Title: purM – Phosphoribosylformylglycinamidine cyclo-ligase, Staphylococcus aureus [Q2FZI8]

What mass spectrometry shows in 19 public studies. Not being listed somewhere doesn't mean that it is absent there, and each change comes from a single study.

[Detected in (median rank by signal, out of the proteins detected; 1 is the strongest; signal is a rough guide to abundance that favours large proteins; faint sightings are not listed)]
- cultured cells: no. 540 of 1500 (15 studies, middle half 190 to 650)

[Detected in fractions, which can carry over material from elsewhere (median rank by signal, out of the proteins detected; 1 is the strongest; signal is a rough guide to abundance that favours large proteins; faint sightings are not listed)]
- cultured cells, culture medium: no. 360 of 1400 (1 study)

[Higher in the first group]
- crizotinib (0.5x MIC, 1 h) vs untreated — S. aureus Newman cultured in TSB — 1.6x (n=3)
- A549 cell infection environment vs TSB medium — ciprofloxacin-resistant Staphylococcus aureus (strain NCTC 8325 background) — 39x (n=3)
- A549 cell infection environment vs TSB medium — ciprofloxacin-sensitive Staphylococcus aureus (strain NCTC 8325 background) — 10x (n=3)
- monensin-resistant mutant 1 vs susceptible parent strain — Staphylococcus aureus USA300 JE2 strains grown in Mueller-Hinton broth — 4.1x (n=2)
- monensin-resistant mutant 2 vs susceptible parent strain — Staphylococcus aureus USA300 JE2 strains grown in Mueller-Hinton broth — 2.2x (n=2)
- monensin-resistant mutant 3 vs susceptible parent strain — Staphylococcus aureus USA300 JE2 strains grown in Mueller-Hinton broth — 2x (n=2)
- monensin-resistant mutant 4 vs susceptible parent strain — Staphylococcus aureus USA300 JE2 strains grown in Mueller-Hinton broth — 2.3x (n=2)
- 6 h vs 3 h of growth — secreted proteins from Staphylococcus aureus USA300 LAC cultures grown in TSB — 2.6x (n=4)
- growth on bovine serum vs growth on BHI — Staphylococcus aureus JE2 (MRSA) cultures grown on agar — 280x (n=5)
- growth in milk vs growth on BHI — Staphylococcus aureus JE2 (MRSA) cultures grown on agar — 16x (n=5)

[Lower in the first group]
- pooled human serum (2 h) vs RPMI 1640 medium (2 h) — Staphylococcus aureus strain BPH2760 cultured cells — 2.2x (n=6)
- pooled human serum (2 h) vs RPMI 1640 medium (2 h) — Staphylococcus aureus strain BPH2819 cultured cells — 5.5x (n=6)
- ciprofloxacin-resistant vs ciprofloxacin-sensitive strain, both in TSB medium — ciprofloxacin-resistant Staphylococcus aureus (strain NCTC 8325 background) vs ciprofloxacin-sensitive Staphylococcus aureus (strain NCTC 8325 background) — 2x (n=3)
- 3.13 µM I16 vs DMSO, exponential phase — Staphylococcus aureus NCTC 8325 cultures in exponential growth phase — 2.2x (n=3)
- 3.13 µM I16 vs DMSO, stationary phase — Staphylococcus aureus NCTC 8325 cultures in stationary growth phase — 1.5x (n=3)
- 500 µM 2,2-dipyridyl (6 h) vs untreated — Staphylococcus aureus USA300 LAC wild-type cells grown in TSB — 4.2x (n=3)
- 6 µM L15 (5 h) vs DMSO — Staphylococcus aureus USA300 Lac (JE2) cells — 1.8x (n=4)
- growth in milk vs growth on bovine serum — Staphylococcus aureus JE2 (MRSA) cultures grown on agar — 17x (n=5)

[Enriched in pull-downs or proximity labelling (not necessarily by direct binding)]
- 6 µM L15 probe vs DMSO — Staphylococcus aureus USA300 Lac (JE2) cells, UV-irradiated, biotin-clicked and streptavidin-enriched — 2.2x (n=4)